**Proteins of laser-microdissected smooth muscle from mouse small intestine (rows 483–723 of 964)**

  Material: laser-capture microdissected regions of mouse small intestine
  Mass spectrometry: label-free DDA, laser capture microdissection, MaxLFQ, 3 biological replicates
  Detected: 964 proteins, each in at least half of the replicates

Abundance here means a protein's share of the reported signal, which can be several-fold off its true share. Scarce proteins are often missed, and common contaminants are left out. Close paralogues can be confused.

| rank | gene | protein id | protein name | amount (%) | found in |
| --- | --- | --- | --- | --- | --- |
| 483 | Ndufa10 | Q99LC3 | NADH dehydrogenase [ubiquinone] 1 alpha subcomplex subunit 10, mitochondrial | 0.027 | 3/3 |
| 484 | Ctnna1 | P26231 | Catenin alpha-1 | 0.027 | 3/3 |
| 485 | Mrps30 | Q9D0G0 | Large ribosomal subunit protein mL65 | 0.027 | 3/3 |
| 486 | Apool | Q78IK4 | MICOS complex subunit Mic27 | 0.027 | 3/3 |
| 487 | Dsp | E9Q557 | Desmoplakin | 0.027 | 3/3 |
| 488 | Septin2 | P42208 | Septin-2 | 0.027 | 3/3 |
| 489 | Kif5b | Q61768 | Kinesin-1 heavy chain | 0.027 | 3/3 |
| 490 | Myh10 | Q61879 | Myosin-10 | 0.027 | 3/3 |
| 491 | Acsl1 | P41216 | Long-chain-fatty-acid--CoA ligase 1 | 0.027 | 3/3 |
| 492 | Acadvl | P50544 | Very long-chain specific acyl-CoA dehydrogenase, mitochondrial | 0.027 | 3/3 |
| 493 | Uba1 | Q02053 | Ubiquitin-like modifier-activating enzyme 1 | 0.027 | 3/3 |
| 494 | Atl3 | Q91YH5 | Atlastin-3 | 0.027 | 3/3 |
| 495 | Uggt1 | Q6P5E4 | UDP-glucose:glycoprotein glucosyltransferase 1 | 0.026 | 3/3 |
| 496 | Defa29 | P17533 | Alpha-defensin 29 | 0.026 | 3/3 |
| 497 | Mtdh | Q80WJ7 | Protein LYRIC | 0.026 | 3/3 |
| 498 | Lonp1 | Q8CGK3 | Lon protease homolog, mitochondrial | 0.026 | 3/3 |
| 499 | Atl2 | Q6PA06 | Atlastin-2 | 0.026 | 3/3 |
| 500 | Nme1 | P15532 | Nucleoside diphosphate kinase A | 0.026 | 3/3 |
| 501 | Hk1 | P17710 | Hexokinase-1 | 0.026 | 3/3 |
| 502 | Bag3 | Q9JLV1 | BAG family molecular chaperone regulator 3 | 0.026 | 3/3 |
| 503 | Psmb10 | O35955 | Proteasome subunit beta type-10 | 0.026 | 2/3 |
| 504 | Tmed9 | Q99KF1 | Transmembrane emp24 domain-containing protein 9 | 0.026 | 3/3 |
| 505 | Cyb5a | P56395 | Cytochrome b5 | 0.026 | 3/3 |
| 506 | Smc3 | Q9CW03 | Structural maintenance of chromosomes protein 3 | 0.026 | 3/3 |
| 507 | Entpd1 | P55772 | Ectonucleoside triphosphate diphosphohydrolase 1 | 0.026 | 3/3 |
| 508 | Rars1 | Q9D0I9 | Arginine--tRNA ligase, cytoplasmic | 0.026 | 3/3 |
| 509 | Ina | P46660 | Alpha-internexin | 0.025 | 3/3 |
| 510 | Hm13 | Q9D8V0 | Signal peptide peptidase | 0.025 | 3/3 |
| 511 | Hpca | P84075 | Neuron-specific calcium-binding protein hippocalcin | 0.025 | 3/3 |
| 512 | Tmod1 | P49813 | Tropomodulin-1 | 0.025 | 3/3 |
| 513 | Psmc5 | P62196 | 26S proteasome regulatory subunit 8 | 0.025 | 3/3 |
| 514 | Mdh1 | P14152 | Malate dehydrogenase, cytoplasmic | 0.025 | 3/3 |
| 515 | Tpm4 | Q6IRU2 | Tropomyosin alpha-4 chain | 0.025 | 3/3 |
| 516 | Snx5 | Q9D8U8 | Sorting nexin-5 | 0.025 | 3/3 |
| 517 | Acsl5 | Q8JZR0 | Long-chain-fatty-acid--CoA ligase 5 | 0.025 | 3/3 |
| 518 | Slc25a22 | Q9D6M3 | Mitochondrial glutamate carrier 1 | 0.025 | 3/3 |
| 519 | Tm9sf2 | P58021 | Transmembrane 9 superfamily member 2 | 0.025 | 3/3 |
| 520 | Ndufb3 | Q9CQZ6 | NADH dehydrogenase [ubiquinone] 1 beta subcomplex subunit 3 | 0.025 | 3/3 |
| 521 | Rab5c | P35278 | Ras-related protein Rab-5C | 0.025 | 3/3 |
| 522 | Mgst3 | Q9CPU4 | Glutathione S-transferase 3, mitochondrial | 0.025 | 3/3 |
| 523 | Pdhx | Q8BKZ9 | Pyruvate dehydrogenase protein X component, mitochondrial | 0.025 | 3/3 |
| 524 | Psma4 | Q9R1P0 | Proteasome subunit alpha type-4 | 0.025 | 3/3 |
| 525 | Lrpprc | Q6PB66 | Leucine-rich PPR motif-containing protein, mitochondrial | 0.024 | 3/3 |
| 526 | Sucla2 | Q9Z2I9 | Succinate--CoA ligase [ADP-forming] subunit beta, mitochondrial | 0.024 | 3/3 |
| 527 | Cndp2 | Q9D1A2 | Cytosolic non-specific dipeptidase | 0.024 | 3/3 |
| 528 | Apoa4 | P06728 | Apolipoprotein A-IV | 0.024 | 3/3 |
| 529 | Tagln | P37804 | Transgelin | 0.024 | 3/3 |
| 530 | Gnb1 | P62874 | Guanine nucleotide-binding protein G(I)/G(S)/G(T) subunit beta-1 | 0.024 | 3/3 |
| 531 | Tmem33 | Q9CR67 | Transmembrane protein 33 | 0.024 | 3/3 |
| 532 | Ehd1 | Q9WVK4 | EH domain-containing protein 1 | 0.024 | 3/3 |
| 533 | Itga9 | B8JK39 | Integrin alpha-9 | 0.024 | 3/3 |
| 534 | Rab3d | P35276 | Ras-related protein Rab-3D | 0.024 | 3/3 |
| 535 | Tmem214 | Q8BM55 | Transmembrane protein 214 | 0.024 | 3/3 |
| 536 | Cap2 | Q9CYT6 | Adenylyl cyclase-associated protein 2 | 0.024 | 3/3 |
| 537 | Gfpt1 | P47856 | Glutamine--fructose-6-phosphate aminotransferase [isomerizing] 1 | 0.024 | 3/3 |
| 538 | Ezr | P26040 | Ezrin | 0.024 | 3/3 |
| 539 | Psma1 | Q9R1P4 | Proteasome subunit alpha type-1 | 0.023 | 3/3 |
| 540 | Tmx3 | Q8BXZ1 | Protein disulfide-isomerase TMX3 | 0.023 | 3/3 |
| 541 | Trap1 | Q9CQN1 | Heat shock protein 75 kDa, mitochondrial | 0.023 | 3/3 |
| 542 | Rab5b | P61021 | Ras-related protein Rab-5B | 0.023 | 3/3 |
| 543 | Rpl22 | P67984 | Large ribosomal subunit protein eL22 | 0.023 | 3/3 |
| 544 | Ppia | P17742 | Peptidyl-prolyl cis-trans isomerase A | 0.023 | 3/3 |
| 545 | Rps17 | P63276 | Small ribosomal subunit protein eS17 | 0.023 | 3/3 |
| 546 | Ncam2 | O35136 | Neural cell adhesion molecule 2 | 0.023 | 3/3 |
| 547 | Tcp1 | P11983 | T-complex protein 1 subunit alpha | 0.023 | 3/3 |
| 548 | Scarb2 | O35114 | Lysosome membrane protein 2 | 0.023 | 3/3 |
| 549 | Epcam | Q99JW5 | Epithelial cell adhesion molecule | 0.022 | 3/3 |
| 550 | Pdcd6ip | Q9WU78 | Programmed cell death 6-interacting protein | 0.022 | 3/3 |
| 551 | Gna13 | P27601 | Guanine nucleotide-binding protein subunit alpha-13 | 0.022 | 3/3 |
| 552 | Fgb | Q8K0E8 | Fibrinogen beta chain | 0.022 | 3/3 |
| 553 | Psma5 | Q9Z2U1 | Proteasome subunit alpha type-5 | 0.022 | 3/3 |
| 554 | Rpl38 | Q9JJI8 | Large ribosomal subunit protein eL38 | 0.022 | 3/3 |
| 555 | Hdlbp | Q8VDJ3 | Vigilin | 0.022 | 3/3 |
| 556 | Sorbs2 | Q3UTJ2 | Sorbin and SH3 domain-containing protein 2 | 0.022 | 3/3 |
| 557 | Lyz1 | P17897 | Lysozyme C-1 | 0.022 | 3/3 |
| 558 | Rab14 | Q91V41 | Ras-related protein Rab-14 | 0.022 | 3/3 |
| 559 | Bak1 | O08734 | Bcl-2 homologous antagonist/killer | 0.022 | 3/3 |
| 560 | Ddx5 | Q61656 | Probable ATP-dependent RNA helicase DDX5 | 0.022 | 3/3 |
| 561 | Dync1li1 | Q8R1Q8 | Cytoplasmic dynein 1 light intermediate chain 1 | 0.022 | 3/3 |
| 562 | Ipo5 | Q8BKC5 | Importin-5 | 0.022 | 3/3 |
| 563 | Dpep1 | P31428 | Dipeptidase 1 | 0.022 | 3/3 |
| 564 | Ano6 | Q6P9J9 | Anoctamin-6 | 0.022 | 3/3 |
| 565 | Rab6a | P35279 | Ras-related protein Rab-6A | 0.022 | 3/3 |
| 566 | Cct5 | P80316 | T-complex protein 1 subunit epsilon | 0.022 | 3/3 |
| 567 | Prkar1a | Q9DBC7 | cAMP-dependent protein kinase type I-alpha regulatory subunit | 0.022 | 3/3 |
| 568 | Dmpk | P54265 | Myotonin-protein kinase | 0.022 | 3/3 |
| 569 | Pgk1 | P09411 | Phosphoglycerate kinase 1 | 0.021 | 3/3 |
| 570 | Ssr1 | Q9CY50 | Translocon-associated protein subunit alpha | 0.021 | 3/3 |
| 571 | Rpl23a | P62751 | Large ribosomal subunit protein uL23 | 0.021 | 3/3 |
| 572 | Pdha1 | P35486 | Pyruvate dehydrogenase E1 component subunit alpha, somatic form, mitochondrial | 0.021 | 3/3 |
| 573 | Sntg2 | Q925E0 | Gamma-2-syntrophin | 0.021 | 3/3 |
| 574 | Stt3b | Q3TDQ1 | Dolichyl-diphosphooligosaccharide--protein glycosyltransferase subunit STT3B | 0.021 | 3/3 |
| 575 | Afg3l2 | Q8JZQ2 | Mitochondrial inner membrane m-AAA protease component AFG3L2 | 0.021 | 3/3 |
| 576 | Cct8 | P42932 | T-complex protein 1 subunit theta | 0.021 | 3/3 |
| 577 | Tkt | P40142 | Transketolase | 0.021 | 3/3 |
| 578 | Lmnb2 | P21619 | Lamin-B2 | 0.021 | 3/3 |
| 579 | Hsd17b4 | P51660 | Peroxisomal multifunctional enzyme type 2 | 0.021 | 3/3 |
| 580 | Krt20 | Q9D312 | Keratin, type I cytoskeletal 20 | 0.021 | 3/3 |
| 581 | Rpl24 | Q8BP67 | Large ribosomal subunit protein eL24 | 0.021 | 3/3 |
| 582 | Ano10 | Q8BH79 | Anoctamin-10 | 0.021 | 3/3 |
| 583 | Rnh1 | Q91VI7 | Ribonuclease inhibitor | 0.021 | 3/3 |
| 584 | Pde5a | Q8CG03 | cGMP-specific 3',5'-cyclic phosphodiesterase | 0.021 | 3/3 |
| 585 | Tpr | F6ZDS4 | Nucleoprotein TPR | 0.021 | 3/3 |
| 586 | Psmc3 | O88685 | 26S proteasome regulatory subunit 6A | 0.021 | 3/3 |
| 587 | Myh14 | Q6URW6 | Myosin-14 | 0.021 | 3/3 |
| 588 | Ppib | P24369 | Peptidyl-prolyl cis-trans isomerase B | 0.021 | 3/3 |
| 589 | Ddrgk1 | Q80WW9 | DDRGK domain-containing protein 1 | 0.02 | 3/3 |
| 590 | Iars1 | Q8BU30 | Isoleucine--tRNA ligase, cytoplasmic | 0.02 | 3/3 |
| 591 | Lamp2 | P17047 | Lysosome-associated membrane glycoprotein 2 | 0.02 | 3/3 |
| 592 | Snrpb | P27048 | Small nuclear ribonucleoprotein-associated protein B | 0.02 | 3/3 |
| 593 | Cct6a | P80317 | T-complex protein 1 subunit zeta | 0.02 | 3/3 |
| 594 | Snrpd3 | P62320 | Small nuclear ribonucleoprotein Sm D3 | 0.02 | 3/3 |
| 595 | Psmc6 | P62334 | 26S proteasome regulatory subunit 10B | 0.02 | 3/3 |
| 596 | Rpl17 | Q9CPR4 | Large ribosomal subunit protein uL22 | 0.02 | 3/3 |
| 597 | Copb2 | O55029 | Coatomer subunit beta' | 0.02 | 3/3 |
| 598 | Snrpd1 | P62315 | Small nuclear ribonucleoprotein Sm D1 | 0.02 | 3/3 |
| 599 | Dctn1 | O08788 | Dynactin subunit 1 | 0.02 | 3/3 |
| 600 | Npm1 | Q61937 | Nucleophosmin | 0.02 | 3/3 |
| 601 | Vil1 | Q62468 | Villin-1 | 0.02 | 3/3 |
| 602 | Arl1 | P61211 | ADP-ribosylation factor-like protein 1 | 0.02 | 3/3 |
| 603 | Tomm70 | Q9CZW5 | Mitochondrial import receptor subunit TOM70 | 0.02 | 3/3 |
| 604 | Copa | Q8CIE6 | Coatomer subunit alpha | 0.02 | 3/3 |
| 605 | Cdh1 | P09803 | Cadherin-1 | 0.02 | 3/3 |
| 606 | Vps35 | Q9EQH3 | Vacuolar protein sorting-associated protein 35 | 0.02 | 3/3 |
| 607 | H1-4 | P43274 | Histone H1.4 | 0.02 | 3/3 |
| 608 | Eif3c | Q8R1B4 | Eukaryotic translation initiation factor 3 subunit C | 0.02 | 3/3 |
| 609 | H1-2 | P15864 | Histone H1.2 | 0.02 | 3/3 |
| 610 | Rps26 | P62855 | Small ribosomal subunit protein eS26 | 0.02 | 3/3 |
| 611 | Ugp2 | Q91ZJ5 | UTP--glucose-1-phosphate uridylyltransferase | 0.019 | 3/3 |
| 612 | Rab27a | Q9ERI2 | Ras-related protein Rab-27A | 0.019 | 3/3 |
| 613 | Ckmt1 | P30275 | Creatine kinase U-type, mitochondrial | 0.019 | 3/3 |
| 614 | Hadhb | Q99JY0 | Trifunctional enzyme subunit beta, mitochondrial | 0.019 | 3/3 |
| 615 | Usp5 | P56399 | Ubiquitin carboxyl-terminal hydrolase 5 | 0.019 | 3/3 |
| 616 | Ckm | P07310 | Creatine kinase M-type | 0.019 | 3/3 |
| 617 | Aldh9a1 | Q9JLJ2 | 4-trimethylaminobutyraldehyde dehydrogenase | 0.019 | 3/3 |
| 618 | Zg16 | Q8K0C5 | Zymogen granule membrane protein 16 | 0.019 | 3/3 |
| 619 | Gpa33 | Q9JKA5 | Cell surface A33 antigen | 0.019 | 2/3 |
| 620 | Cct4 | P80315 | T-complex protein 1 subunit delta | 0.019 | 3/3 |
| 621 | Preb | Q9WUQ2 | Guanine nucleotide-exchange factor SEC12 | 0.019 | 3/3 |
| 622 | Por | P37040 | NADPH--cytochrome P450 reductase | 0.019 | 3/3 |
| 623 | Pcyox1l | Q8C7K6 | Prenylcysteine oxidase 1-like | 0.019 | 3/3 |
| 624 | Bcap31 | Q61335 | B-cell receptor-associated protein 31 | 0.019 | 3/3 |
| 625 | Eml1 | Q05BC3 | Echinoderm microtubule-associated protein-like 1 | 0.019 | 3/3 |
| 626 | Capn2 | O08529 | Calpain-2 catalytic subunit | 0.019 | 3/3 |
| 627 | Defa23 | Q5G866 | Alpha-defensin 23 | 0.019 | 3/3 |
| 628 | Rab5a | Q9CQD1 | Ras-related protein Rab-5A | 0.019 | 3/3 |
| 629 | Tbc1d1 | Q60949 | TBC1 domain family member 1 | 0.019 | 3/3 |
| 630 | Dnajb4 | Q9D832 | DnaJ homolog subfamily B member 4 | 0.019 | 3/3 |
| 631 | Myl1 | P05977 | Myosin light chain 1/3, skeletal muscle isoform | 0.018 | 2/3 |
| 632 | Prkcsh | O08795 | Glucosidase 2 subunit beta | 0.018 | 3/3 |
| 633 | Rab10 | P61027 | Ras-related protein Rab-10 | 0.018 | 3/3 |
| 634 | Tm9sf3 | Q9ET30 | Transmembrane 9 superfamily member 3 | 0.018 | 3/3 |
| 635 | Irf6 | P97431 | Interferon regulatory factor 6 | 0.018 | 3/3 |
| 636 | Kctd12 | Q6WVG3 | BTB/POZ domain-containing protein KCTD12 | 0.018 | 3/3 |
| 637 | Dhrs7b | Q99J47 | Dehydrogenase/reductase SDR family member 7B | 0.018 | 3/3 |
| 638 | Caprin1 | Q60865 | Caprin-1 | 0.018 | 3/3 |
| 639 | Slc25a31 | Q3V132 | ADP/ATP translocase 4 | 0.018 | 3/3 |
| 640 | Pcyt1a | P49586 | Choline-phosphate cytidylyltransferase A | 0.018 | 3/3 |
| 641 | Ddx21 | Q9JIK5 | Nucleolar RNA helicase 2 | 0.018 | 2/3 |
| 642 | Timm50 | Q9D880 | Mitochondrial import inner membrane translocase subunit TIM50 | 0.018 | 3/3 |
| 643 | Ndufs8 | Q8K3J1 | NADH dehydrogenase [ubiquinone] iron-sulfur protein 8, mitochondrial | 0.018 | 3/3 |
| 644 | Rcn2 | Q8BP92 | Reticulocalbin-2 | 0.018 | 3/3 |
| 645 | Jup | Q02257 | Junction plakoglobin | 0.018 | 3/3 |
| 646 | Sec11a | Q9R0P6 | Signal peptidase complex catalytic subunit SEC11A | 0.018 | 3/3 |
| 647 | Atp6v0d1 | P51863 | V-type proton ATPase subunit d 1 | 0.018 | 3/3 |
| 648 | Psmc2 | P46471 | 26S proteasome regulatory subunit 7 | 0.018 | 3/3 |
| 649 | Hacd3 | Q8K2C9 | Very-long-chain (3R)-3-hydroxyacyl-CoA dehydratase 3 | 0.018 | 3/3 |
| 650 | Slc25a1 | Q8JZU2 | Tricarboxylate transport protein, mitochondrial | 0.018 | 3/3 |
| 651 | Rpl8 | P62918 | Large ribosomal subunit protein uL2 | 0.018 | 3/3 |
| 652 | Ldha | P06151 | L-lactate dehydrogenase A chain | 0.018 | 3/3 |
| 653 | Psmc4 | P54775 | 26S proteasome regulatory subunit 6B | 0.018 | 3/3 |
| 654 | Fmo5 | P97872 | Flavin-containing monooxygenase 5 | 0.018 | 3/3 |
| 655 | Selenbp1 | P17563 | Methanethiol oxidase | 0.017 | 3/3 |
| 656 | Ank2 | Q8C8R3 | Ankyrin-2 | 0.017 | 3/3 |
| 657 | Psmc1 | P62192 | 26S proteasome regulatory subunit 4 | 0.017 | 3/3 |
| 658 | Fga | E9PV24 | Fibrinogen alpha chain | 0.017 | 3/3 |
| 659 | Iars2 | Q8BIJ6 | Isoleucine--tRNA ligase, mitochondrial | 0.017 | 3/3 |
| 660 | Hsp90aa1 | P07901 | Heat shock protein HSP 90-alpha | 0.017 | 3/3 |
| 661 | Itga3 | Q62470 | Integrin alpha-3 | 0.017 | 3/3 |
| 662 | Hnrnpul2 | Q00PI9 | Heterogeneous nuclear ribonucleoprotein U-like protein 2 | 0.017 | 3/3 |
| 663 | Irgm1 | Q60766 | Immunity-related GTPase family M protein 1 | 0.017 | 3/3 |
| 664 | Serbp1 | Q9CY58 | SERPINE1 mRNA-binding protein 1 | 0.017 | 3/3 |
| 665 | Myo1a | O88329 | Unconventional myosin-Ia | 0.017 | 3/3 |
| 666 | Atp2b1 | G5E829 | Plasma membrane calcium-transporting ATPase 1 | 0.017 | 3/3 |
| 667 | Bag6 | Q9Z1R2 | Large proline-rich protein BAG6 | 0.017 | 3/3 |
| 668 | Nup98 | Q6PFD9 | Nuclear pore complex protein Nup98-Nup96 | 0.017 | 3/3 |
| 669 | Gtf2b | P62915 | Transcription initiation factor IIB | 0.017 | 3/3 |
| 670 | Cyp3a13 | Q64464 | Cytochrome P450 3A13 | 0.017 | 3/3 |
| 671 | Mme | Q61391 | Neprilysin | 0.017 | 2/3 |
| 672 | Opa1 | P58281 | Dynamin-like GTPase OPA1, mitochondrial | 0.017 | 3/3 |
| 673 | Cda | P56389 | Cytidine deaminase | 0.017 | 3/3 |
| 674 | Psmd1 | Q3TXS7 | 26S proteasome non-ATPase regulatory subunit 1 | 0.017 | 3/3 |
| 675 | Arpc4 | P59999 | Actin-related protein 2/3 complex subunit 4 | 0.017 | 3/3 |
| 676 | Nucb1 | Q02819 | Nucleobindin-1 | 0.016 | 3/3 |
| 677 | B4galnt2 | Q09199 | Beta-1,4 N-acetylgalactosaminyltransferase 2 | 0.016 | 3/3 |
| 678 | Col6a5 | A6H584 | Collagen alpha-5(VI) chain | 0.016 | 3/3 |
| 679 | Prxl2a | Q9CYH2 | Peroxiredoxin-like 2A | 0.016 | 3/3 |
| 680 | Ranbp2 | Q9ERU9 | E3 SUMO-protein ligase RanBP2 | 0.016 | 3/3 |
| 681 | Pls1 | Q3V0K9 | Plastin-1 | 0.016 | 3/3 |
| 682 | Ndufa5 | Q9CPP6 | NADH dehydrogenase [ubiquinone] 1 alpha subcomplex subunit 5 | 0.016 | 3/3 |
| 683 | Rps14 | P62264 | Small ribosomal subunit protein uS11 | 0.016 | 3/3 |
| 684 | Spcs2 | Q9CYN2 | Signal peptidase complex subunit 2 | 0.016 | 3/3 |
| 685 | Hkdc1 | Q91W97 | Hexokinase HKDC1 | 0.016 | 3/3 |
| 686 | Scamp1 | Q8K021 | Secretory carrier-associated membrane protein 1 | 0.016 | 3/3 |
| 687 | Lars1 | Q8BMJ2 | Leucine--tRNA ligase, cytoplasmic | 0.016 | 3/3 |
| 688 | Slc5a1 | Q8C3K6 | Sodium/glucose cotransporter 1 | 0.016 | 3/3 |
| 689 | Gdi2 | Q61598 | Rab GDP dissociation inhibitor beta | 0.016 | 3/3 |
| 690 | Cavin3 | Q91VJ2 | Caveolae-associated protein 3 | 0.016 | 3/3 |
| 691 | Rps19 | Q9CZX8 | Small ribosomal subunit protein eS19 | 0.016 | 3/3 |
| 692 | Defa3 | P28310 | Alpha-defensin 3 | 0.015 | 3/3 |
| 693 | Sgcb | P82349 | Beta-sarcoglycan | 0.015 | 3/3 |
| 694 | Krt18 | P05784 | Keratin, type I cytoskeletal 18 | 0.015 | 3/3 |
| 695 | Abcd1 | P48410 | ATP-binding cassette sub-family D member 1 | 0.015 | 3/3 |
| 696 | Snd1 | Q78PY7 | Staphylococcal nuclease domain-containing protein 1 | 0.015 | 3/3 |
| 697 | Gcn1 | E9PVA8 | Stalled ribosome sensor GCN1 | 0.015 | 3/3 |
| 698 | Epx | P49290 | Eosinophil peroxidase | 0.015 | 3/3 |
| 699 | Arg2 | O08691 | Arginase-2, mitochondrial | 0.015 | 3/3 |
| 700 | Atp1a2 | Q6PIE5 | Sodium/potassium-transporting ATPase subunit alpha-2 | 0.015 | 3/3 |
| 701 | Eif4a2 | P10630 | Eukaryotic initiation factor 4A-II | 0.015 | 3/3 |
| 702 | Tecr | Q9CY27 | Very-long-chain enoyl-CoA reductase | 0.015 | 3/3 |
| 703 | Gucy1b1 | O54865 | Guanylate cyclase soluble subunit beta-1 | 0.015 | 3/3 |
| 704 | Rbpms | Q9WVB0 | RNA-binding protein with multiple splicing | 0.015 | 3/3 |
| 705 | Gfap | P03995 | Glial fibrillary acidic protein | 0.015 | 3/3 |
| 706 | Gng12 | Q9DAS9 | Guanine nucleotide-binding protein G(I)/G(S)/G(O) subunit gamma-12 | 0.015 | 3/3 |
| 707 | Rpl31 | P62900 | Large ribosomal subunit protein eL31 | 0.015 | 3/3 |
| 708 | Top2b | Q64511 | DNA topoisomerase 2-beta | 0.015 | 3/3 |
| 709 | Lta4h | P24527 | Leukotriene A-4 hydrolase | 0.015 | 3/3 |
| 710 | Sec63 | Q8VHE0 | Translocation protein SEC63 homolog | 0.015 | 3/3 |
| 711 | Plb1 | Q3TTY0 | Phospholipase B1, membrane-associated | 0.015 | 3/3 |
| 712 | Nat2 | P50295 | Arylamine N-acetyltransferase 2 | 0.014 | 3/3 |
| 713 | Sfxn1 | Q99JR1 | Sideroflexin-1 | 0.014 | 3/3 |
| 714 | B4galt1 | P15535 | Beta-1,4-galactosyltransferase 1 | 0.014 | 2/3 |
| 715 | Surf4 | Q64310 | Surfeit locus protein 4 | 0.014 | 3/3 |
| 716 | Slc3a2 | P10852 | Amino acid transporter heavy chain SLC3A2 | 0.014 | 3/3 |
| 717 | Eif3f | Q9DCH4 | Eukaryotic translation initiation factor 3 subunit F | 0.014 | 3/3 |
| 718 | Stx12 | Q9ER00 | Syntaxin-12 | 0.014 | 3/3 |
| 719 | Ptbp1 | P17225 | Polypyrimidine tract-binding protein 1 | 0.014 | 3/3 |
| 720 | Rps24 | P62849 | Small ribosomal subunit protein eS24 | 0.014 | 3/3 |
| 721 | Trp53i11 | Q4QQM4 | Tumor protein p53-inducible protein 11 | 0.014 | 3/3 |
| 722 | Lbr | Q3U9G9 | Delta(14)-sterol reductase LBR | 0.014 | 3/3 |
| 723 | Anxa11 | P97384 | Annexin A11 | 0.014 | 3/3 |